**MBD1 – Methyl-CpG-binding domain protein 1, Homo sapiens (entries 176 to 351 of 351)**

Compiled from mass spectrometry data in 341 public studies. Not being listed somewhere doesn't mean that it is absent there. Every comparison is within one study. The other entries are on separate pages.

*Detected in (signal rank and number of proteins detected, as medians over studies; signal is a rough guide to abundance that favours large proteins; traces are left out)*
* MD55A3 cells	no. 4700 of 7700 (1 study)
* Calu-3 cells	no. 4600 of 7400 (2 studies, 4300 to 4900)
* gastric cancer cell lines	no. 4600 of 7500 (1 study)
* Huh7 cells (Homo sapiens with MERS coronavirus)	no. 4400 of 6900 (1 study)
* HCT116 cells	no. 4600 of 7300 (8 studies, middle half 4200 to 4900)
* COR-L24 cells	no. 5000 of 8500 (1 study)
* NCI-H2030 cells	no. 4300 of 6200 (1 study)
* LM2 cells	no. 4700 of 7400 (1 study)
* induced neurons	no. 4800 of 7600 (3 studies, 600 to 5700)
* T24 cells	no. 4800 of 7700 (2 studies, 3800 to 5800)
* BE(2)-C cells	no. 4700 of 7400 (1 study)
* Calu-3 cells (Homo sapiens with Severe acute respiratory syndrome coronavirus 2)	no. 4700 of 7400 (3 studies, 4700 to 4800)
* skin organoid epidermis	no. 4600 of 7100 (1 study)
* Ewing sarcoma cells	no. 4700 of 7300 (1 study)
* cultured cancer cells	no. 5100 of 8300 (1 study)
* RKO cells	no. 4700 of 7100 (2 studies, 4600 to 4700)
* iPSC-derived astrocytes (Homo sapiens with JC polyomavirus)	no. 4800 of 7600 (1 study)
* articular chondrocytes	no. 4700 of 7200 (1 study)
* MCF10A cells	no. 4700 of 7200 (3 studies, 1800 to 6000)
* H460 cells	no. 4500 of 6500 (1 study)
* renal proximal tubular epithelial cells	no. 4900 of 7500 (1 study)
* LNCaP AI cells	no. 4600 of 6700 (1 study)
* SNU-423 cells	no. 4600 of 6600 (1 study)
* OVCAR-3 cells	no. 5300 of 8700 (2 studies, 3800 to 6800)
* prostate cancer cells	no. 5200 of 8400 (2 studies, 4600 to 5800)
* LS180 cells	no. 5900 of 11000 (1 study)
* renal proximal tubular epithelial cells (Homo sapiens with BK polyomavirus)	no. 4900 of 7500 (1 study)
* cultured breast cell line	no. 4800 of 6900 (1 study)
* osteoblasts	no. 4800 of 7100 (1 study)
* NCI-H1568 cells	no. 4800 of 7200 (1 study)
* pancreatic islets	no. 4800 of 6900 (1 study)
* SW480 cells	no. 5300 of 8500 (1 study)
* prostate cancer organoids	no. 4800 of 7100 (1 study)
* MFM223 and MDA-MB-231 cells	no. 4800 of 6900 (1 study)
* A549 cells (Homo sapiens with Influenza A virus)	no. 5400 of 8600 (1 study)
* IMR-90 cells	no. 5400 of 8500 (1 study)
* SU.86.86 cells	no. 5200 of 7900 (1 study)
* cholangiocytes	no. 5100 of 7500 (1 study)
* HepG2 cells	no. 5400 of 8200 (4 studies, 2000 to 6600)
* HaCaT cells	no. 5400 of 8400 (3 studies, 880 to 5600)
* PANC-1 cells	no. 5400 of 8400 (1 study)
* aortic endothelial cells	no. 5600 of 8600 (1 study)
* brain endothelial cells	no. 5600 of 8500 (1 study)
* Mast97 cells	no. 5700 of 8700 (1 study)
* 1321N1 cells	no. 6400 of 11000 (1 study)
* DLD-1 cells	no. 5900 of 9300 (2 studies, 5700 to 6100)
* LS1034 cells	no. 5500 of 7900 (1 study)
* HUVEC	no. 5800 of 8900 (2 studies, 5300 to 6400)
* liver endothelial cells	no. 5800 of 8400 (1 study)
* kidney endothelial cells	no. 5900 of 8500 (1 study)
* cardiac endothelial cells	no. 5900 of 8400 (1 study)
* lung endothelial cells	no. 5900 of 8500 (1 study)
* colorectal tumor	no. 6500 of 10000 (1 study)

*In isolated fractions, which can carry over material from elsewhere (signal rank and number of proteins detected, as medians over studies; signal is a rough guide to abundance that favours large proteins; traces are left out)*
* U2OS cells, chromatin	no. 990 of 3600 (2 studies, 860 to 1100)
* fibroblasts, nucleus	no. 1700 of 6600 (1 study)
* fibroblasts, nucleus (Homo sapiens with Murine respirovirus)	no. 1700 of 6600 (1 study)

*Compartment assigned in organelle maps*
* nucleus	NCI-H1568 cells, NCI-H1975 cells, NCI-H2009 cells, NCI-H727 cells, HEK293 cells, iNeurons
* nucleus, including nucleolus	HCC827 cells, MCF7 cells, NCI-H322 cells, U251 cells

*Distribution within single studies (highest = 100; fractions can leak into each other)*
* haematopoietic and lymphoid cancer cell lines 100, autonomic ganglia cancer cell lines 85, bone cancer cell lines 78, skin cancer cell lines 62, down to biliary tract cancer cell lines 29
* HCC1187 cells 100, HCC1569 cells 78, HCC70 cells 76, MCF7 cells 72, down to HCC1937 cells 53
* SUM149PT cells 100, HCC1143 cells 68, T47D cells 65, CAL-51 cells 64, down to HCC1419 cells 40
* KYSE-270 cells 100, COR-L24 cells 73, TT cells 72, SU.86.86 cells 47
* SNU-182 cells 100, SNU-387 cells 31, HuH-6 cells 28, Hep3B cells 16, down to HuH-1 cells 5
* MIA PaCa-2 cells 100, HPAC cells 86, PANC-1 cells 19, Panc 10.05 cells 5, down to SW1990 cells 1
* SNU-182 cells 100, SNU-387 cells 31, Huh-6 cells 28, Hep3B cells 16, down to HuH-1 cells 5
* fractions of neural stem cells: nucleus 100, whole 29, cytosol 20

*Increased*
* day 25 vs day 0 of differentiation — human cerebral organoids derived from stem cells — 1.8x (n=4)
* embryoid bodies vs iPSCs — embryoid bodies differentiated from human hi12 iPSCs vs human hi12 induced pluripotent stem cells — 1.4x (n=3)
* embryoid body differentiation vs undifferentiated stem cells — embryoid bodies differentiated from human H9 embryonic stem cells vs human H9 embryonic stem cells — 1.4x (n=3)
* embryoid body differentiation vs undifferentiated stem cells — embryoid bodies differentiated from human HS980 embryonic stem cells vs human HS980 embryonic stem cells — 1.3x (n=3)
* YRDC knockdown vs control knockdown, both in high threonine medium — human GSC456 glioblastoma stem cells — 1.7x (n=4)
* IFNα2a vs untreated, in USP18 knockout — human HAP1 cells — quantified only in KO + IFN (n=3)
* BRG1 knockout after 8 months vs early time point — human HCT116 colorectal cancer cells — 1.6x (n=2)
* MRPS27 knockout vs wild type — human HEK293 cells — 3.1x (n=4)
* chronic heat stress 39 °C for 1 day vs 37 °C, wild type — human HEK293T cells — 2x (n=3)
* Ngn2-induced neurons (18 days) vs hiPSCs — human hiPSC-derived Ngn2-induced neurons vs human hiPSCs — 4.7x (n=2)
* day 1 vs day 0 of neuronal differentiation — H9 human embryonic stem cells differentiating into induced neurons by NGN2 induction — 1.5x (n=2)
* day 2 vs day 0 of neuronal differentiation — H9 human embryonic stem cells differentiating into induced neurons by NGN2 induction — 1.9x (n=2)
* day 4 vs day 0 of neuronal differentiation — H9 human embryonic stem cells differentiating into induced neurons by NGN2 induction — 1.9x (n=2)
* day 6 vs day 0 of neuronal differentiation — H9 human embryonic stem cells differentiating into induced neurons by NGN2 induction — 1.8x (n=2); this study has 3 more such comparisons
* iPSC 201B7 vs parental dermal fibroblasts — human induced pluripotent stem cells 201B7 vs human dermal fibroblasts HDF1388 in culture — quantified only in iPSC (n=3)
* day 3 of neuronal differentiation vs undifferentiated iPSCs — human KOLF2.1J iPSCs differentiated into neurons in culture — 2.1x (n=5)
* day 7 of neuronal differentiation vs undifferentiated iPSCs — human KOLF2.1J iPSCs differentiated into neurons in culture — 2.1x (n=5)
* day 14 of neuronal differentiation vs undifferentiated iPSCs — human KOLF2.1J iPSCs differentiated into neurons in culture — 1.9x (n=5)
* day 21 of neuronal differentiation vs undifferentiated iPSCs — human KOLF2.1J iPSCs differentiated into neurons in culture — 1.7x (n=5)
* day 5 vs day 3 of doxycycline-induced NGN3 differentiation — human NGN3-inducible iPSC-derived neurons (NGN3m line) differentiated in culture — 1.9x (n=3)
* day 4 of differentiation vs day 0 iPSCs — human Ff-I01 iPSCs differentiated into hepatocyte-like cells in 2D culture — 1.8x (n=2)
* day 7 of differentiation vs day 0 iPSCs — human Ff-I01 iPSCs differentiated into hepatocyte-like cells in 2D culture — 3.3x (n=3)
* day 9 of differentiation vs day 0 iPSCs — human Ff-I01 iPSCs differentiated into hepatocyte-like cells in 2D culture — 3.5x (n=3)
* day 11 of differentiation vs day 0 iPSCs — human Ff-I01 iPSCs differentiated into hepatocyte-like cells in 2D culture — 3.1x (n=3); this study has 2 more such comparisons
* day 15 of differentiation vs day 0, wild type — human LUHMES cells differentiated towards neurons in culture — 2x (n=3)
* E14 (1 µM, 18 h) vs DMSO — human MM.1S multiple myeloma cells — 4.4x (n=4)
* 5 uM brequinar (24 h) vs DMSO — human PaTu-8988T pancreatic cancer cells — 1.4x (n=3)
* day 8 vs day 0 of neuronal induction, 3D culture — human ReNcell neural stem cells differentiated into neurons — 1.4x (n=2)
* day 18 vs day 0 of neuronal induction, 3D culture — human ReNcell neural stem cells differentiated into neurons — 1.7x (n=2)
* differentiated vs undifferentiated, wild type — human SH-SY5Y neuroblastoma cells — 1.8x (n=3)
* MZ1-resistant vs parental — human SUM159 breast cancer cells — 1.9x (n=4)
* MVA infection (12 h) vs mock-infected (12 h) — PMA-differentiated human THP-1 macrophages — 1.4x (n=2)
* MVA infection with cytosine arabinoside (12 h) vs mock-infected (12 h) — PMA-differentiated human THP-1 macrophages — 1.4x (n=2)
* 2% DMSO vs N2B27 medium without DMSO — human naive pluripotent stem cells differentiated in 2D culture toward trophectoderm — 1.8x
* DON vs untreated — human U1 promonocytic cells latently infected with HIV-1 — 1.3x (n=3)
* DON plus prostratin vs untreated — human U1 promonocytic cells latently infected with HIV-1 — 1.4x (n=3)
* temozolomide for 6 days vs untreated — human U251 glioblastoma cells under continuous temozolomide treatment — 1.8x (n=5)
* temozolomide for 10 days vs untreated — human U251 glioblastoma cells under continuous temozolomide treatment — 1.7x (n=5)
* DON vs untreated — human U937 promonocytic cells — 1.6x (n=3)
* DON plus prostratin vs untreated — human U937 promonocytic cells — 1.4x (n=3)
* TA shRNA knockdown vs wild type (10 days) — human WaGa Merkel cell carcinoma cells — 1.7x (n=3)

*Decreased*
* PeS-9 (4 µM, 48 h) vs DMSO vehicle — human 22Rv1 prostate cancer cells — 1.7x (n=3)
* osteogenic induction for 14 days vs growth medium (day 0), mock control cells — human ASC/TERT1 adipose-derived mesenchymal stem cells carrying an empty vector — 1.6x (n=3)
* EBV infection (2 days) vs uninfected — primary B cells isolated from human peripheral blood and cultured — 1.6x (n=3)
* EBV infection (4 days) vs uninfected — primary B cells isolated from human peripheral blood and cultured — 2.4x (n=3)
* EBV infection (7 days) vs uninfected — primary B cells isolated from human peripheral blood and cultured — 2.4x (n=3)
* EBV infection (14 days) vs uninfected — primary B cells isolated from human peripheral blood and cultured — 2.2x (n=3)
* EBV infection (28 days) vs uninfected — primary B cells isolated from human peripheral blood and cultured — 1.8x (n=3)
* gefitinib-resistant HCC827/GR vs parental HCC827 — human HCC827 lung adenocarcinoma cells — 1.6x (n=3)
* long-term estrogen-deprived (LTED) cells in their own estrogen-free medium vs parental cells in normal medium — human MCF7 breast cancer cells — 1.8x (n=3)
* palbociclib (7 days) vs DMSO, in serum-containing medium — human MDA-MB-231 breast cancer cells — 1.5x (n=2)
* palbociclib (7 days) vs DMSO, serum-free medium for the last 24 h — human MDA-MB-231 breast cancer cells — 1.6x (n=3)
* MPP8 knockout vs non-targeting control — human SK-N-BE2 neuroblastoma cells expressing Cas9 — quantified only in NTC control (n=3)

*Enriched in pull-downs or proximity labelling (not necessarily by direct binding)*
* anti-SND1 pull-down vs IgG, uninfected cells — co-immunoprecipitations from human A549-ACE2 cells — 3.4x (n=2)
* anti-SND1 pull-down vs IgG, SARS-CoV-2 infected cells — co-immunoprecipitations from human A549-ACE2 cells — 2.2x (n=2)
* guanidine-extracted ECM-enriched fraction vs tissue lysis buffer soluble fraction — engineered vascular tissues (fibrin-based 3D hydrogels) from primary human aortic smooth muscle cells, deglycosylated — 5.9x (n=7)
* eGFP-FAN1 pull-down vs parental cells without GFP-FAN1 — GFP-Trap pull-downs from nuclear-enriched extracts of human HEK293 Flp-In T-REx cells — quantified only in eGFP-FAN1 bait (n=4)
* C-terminal BirA-PAX3-FOXO1 proximity labelling vs BirA alone — streptavidin pull-downs of biotinylated proteins from human HEK293T cells — quantified only in C-BirA PAX3-FOXO1 (n=4)
* MYB ChIP vs IgG ChIP, both dTAG-treated — ChIP pull-downs of crosslinked chromatin from human Jurkat cells — 3.2x (n=4)
* His6-Max pull-down vs His6-GFP control pull-down — His6-tagged bait pull-downs on m-IMAC columns from human MCF-7 cell lysate — 5.4x (n=3, technical repeats)
* CXXC1 pull-down vs IgG control — anti-IgG, anti-CXXC1 and anti-SETD1 immunoprecipitations from human multiple myeloma cells — quantified only in CXXC1 IP (n=4)
* EZH2 ProtA-TurboID vs IgG control, after DMSO — human NCI-H69 small cell lung cancer cells — 2.5x (n=3)
* anti-SUMO2/3 IP vs control IgG IP, in wild-type cells — immunoprecipitates from human U2OS cells — quantified only in WT SUMO2/3 IP (n=3)
* anti-SUMO2/3 IP vs control IgG IP, in SENP3 knockout cells — immunoprecipitates from human U2OS cells — quantified only in KO SUMO2/3 IP (n=3)
* TurboID-TAp53β pull-down vs TurboID alone — streptavidin pull-downs from human U2OS Flp-In T-REx cells expressing TurboID fusions, induced with tetracycline for 24 h — 3.5x (n=3)
* TurboID-Δ133p53β pull-down vs TurboID alone — streptavidin pull-downs from human U2OS Flp-In T-REx cells expressing TurboID fusions, induced with tetracycline for 24 h — 2.1x (n=3)
* TurboID-Δ40p53α pull-down vs TurboID alone — streptavidin pull-downs from human U2OS Flp-In T-REx cells expressing TurboID fusions, induced with tetracycline for 24 h — 4.4x (n=3)
* H3K9me3-targeted ProtA-Turbo vs IgG-targeted control — streptavidin pull-downs after antibody-targeted ProtA-Turbo biotinylation in human U937 cells — 4.7x (n=3)
* SUMO2/3 pull-down vs IgG control pull-down, vehicle-treated — RIME chromatin pull-downs from human VCaP cells — 16x (n=3)

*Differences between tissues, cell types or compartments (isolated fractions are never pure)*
* nucleus vs cytosol, resting cells — Homo sapiens CD4+ T cells — 13x higher (n=3)
* immortalized HCMEC/D3 cells vs primary HBMVEC — Homo sapiens — 1.8x higher (n=3)
* nuclear fraction vs cytoplasmic fraction — Homo sapiens HEK293F cells — quantified only in nucleus input (n=4)
* nucleus vs whole cell input — human neural stem cells — 3.4x higher (n=4)
* nucleus vs cytosol — human neural stem cells — 4.9x higher (n=4)

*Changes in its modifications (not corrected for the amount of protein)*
* K84 acetylation (Q9UIS9): MS-275 (3 µM, 24 h) vs untreated — human HAP1 cells — 1.6x higher (n=3)
* S297 phosphorylation (Q9UIS9): Salmonella infection (30 min) vs uninfected — human HCT116 cells — 3x lower (n=3)
* S297 phosphorylation (Q9UIS9): Salmonella infection (2 h) vs uninfected — human HCT116 cells — 2.7x lower (n=3)
* S297 phosphorylation (Q9UIS9): MRTX1257 (72 h) vs DMSO — human SW837 colorectal cancer cells — 1.5x higher (n=4)
* S311 phosphorylation (Q9UIS9): USP7 inhibitor (2 h) vs untreated — human retinal pigment epithelial cells — 1.6x lower (n=3)
* S311 phosphorylation (Q9UIS9): USP7 inhibitor (4 h) vs untreated — human retinal pigment epithelial cells — 1.6x lower (n=2)
* S311 phosphorylation (Q9UIS9): okadaic acid vs untreated — human retinal pigment epithelial cells — 1.3x lower (n=3)
* S37 phosphorylation (Q9UIS9): 10% serum (10 min) vs untreated — human BT-474 cells — 4.8x lower (n=4)
* S391 phosphorylation (Q9UIS9): 30 min anti-IgM stimulation vs unstimulated, both with DMSO solvent — human BL-2 Burkitt lymphoma cells — 1.4x lower (n=2)
* S391 phosphorylation (Q9UIS9): 10% serum (10 min) vs untreated — human ML-1 cells — 22x lower (n=4)
* S393 phosphorylation (Q9UIS9): 10% serum (10 min) vs untreated — human DLD-1 cells — 59x higher (n=4)
* S399 phosphorylation (Q9UIS9): 10% serum (10 min) vs untreated — human cardiac myocytes (HCM) in culture — 3.4x higher (n=4)
* S399 phosphorylation (Q9UIS9): 10% serum (10 min) vs untreated — human DLD-1 cells — 3.2x higher (n=4)
* S399 phosphorylation (Q9UIS9): 10% serum (10 min) vs untreated — human ML-1 cells — 3.4x higher (n=4)
* S399 phosphorylation (Q9UIS9): DYRK1A(WT)-SFB overexpression vs parental — human RPE-1 retinal pigment epithelial cells — 1.6x higher (n=4)
* S399 phosphorylation (Q9UIS9): kinase-dead DYRK1A(K188R)-SFB vs wild-type DYRK1A-SFB overexpression — human RPE-1 retinal pigment epithelial cells — 1.6x lower (n=4)
* S464 phosphorylation (Q9UIS9): 10% serum (10 min) vs untreated — human BT-474 cells — 1.8x lower (n=4)
* S464 phosphorylation (Q9UIS9): 10% serum (10 min) vs untreated — human cardiac myocytes (HCM) in culture — 28x higher (n=4)
* S465 phosphorylation (Q9UIS9): 10% serum (10 min) vs untreated — human cardiac myocytes (HCM) in culture — 72x lower (n=4)
* S465 phosphorylation (Q9UIS9): DYRK1A(WT)-SFB overexpression vs parental — human RPE-1 retinal pigment epithelial cells — 1.6x higher (n=4)
* S465 phosphorylation (Q9UIS9): kinase-dead DYRK1A(K188R)-SFB vs wild-type DYRK1A-SFB overexpression — human RPE-1 retinal pigment epithelial cells — 1.8x lower (n=4)
* S518 phosphorylation (Q9UIS9): 10% serum (10 min) vs untreated — human cardiac myocytes (HCM) in culture — 55x higher (n=4)
* S518 phosphorylation (Q9UIS9): 10% serum (10 min) vs untreated — human DLD-1 cells — 1.5x higher (n=4)
* S518 phosphorylation (Q9UIS9): SCF (8 min) vs untreated — human skin-derived mast cells cultured from skin — 4.2x higher (n=3)
* S518 phosphorylation (Q9UIS9): SCF (30 min) vs untreated — human skin-derived mast cells cultured from skin — 5.5x higher (n=3)
* S518 phosphorylation (Q9UIS9): SCF (8 min) vs untreated — human skin-derived mast cells cultured from foreskin tissue — 4.3x higher (n=3)
* S518 phosphorylation (Q9UIS9): SCF (30 min) vs untreated — human skin-derived mast cells cultured from foreskin tissue — 5.5x higher (n=3)
* T505 phosphorylation (Q9UIS9): 10% serum (10 min) vs untreated — human HaCaT cells — 3x higher (n=4)
* T505 phosphorylation (Q9UIS9): 10% serum (10 min) vs untreated — human ML-1 cells — 3.2x higher (n=4)
* T505 phosphorylation (Q9UIS9): vvDD-IL2 vaccinia virus infection vs mock — human PANC-1 pancreatic carcinoma cells — 2.5x higher (n=4)
* T570 phosphorylation (Q9UIS9): 10% serum (10 min) vs untreated — human cardiac myocytes (HCM) in culture — 2.6x higher (n=4)
* T570 phosphorylation (Q9UIS9): 10% serum (10 min) vs untreated — human DLD-1 cells — 1.6x higher (n=4)
* T570 phosphorylation (Q9UIS9): 10% serum (10 min) vs untreated — human HaCaT cells — 1.9x higher (n=4)
* T570 phosphorylation (Q9UIS9): USP7 inhibitor (2 h) vs untreated — human retinal pigment epithelial cells — 2.3x higher (n=3)
* T570 phosphorylation (Q9UIS9): USP7 inhibitor (4 h) vs untreated — human retinal pigment epithelial cells — 2.9x higher (n=2)
* T570 phosphorylation (Q9UIS9): okadaic acid vs untreated — human retinal pigment epithelial cells — 6.5x higher (n=3)